**Chlorocebus sabaeus CASP3 (Caspase 3) [A0A0D9S2F1]**

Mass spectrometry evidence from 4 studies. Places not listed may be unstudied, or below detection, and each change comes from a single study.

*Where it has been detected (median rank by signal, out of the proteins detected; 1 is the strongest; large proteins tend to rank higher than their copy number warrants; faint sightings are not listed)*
Vero E6 cells; #1900 of 5100 (2 studies, 650 to 3100)
COS-7 cells; #2900 of 7900 (1 study)
Vero E6 cells (Chlorocebus sabaeus with Severe acute respiratory syndrome coronavirus 2); #2400 of 4400 (3 studies, 640 to 2900)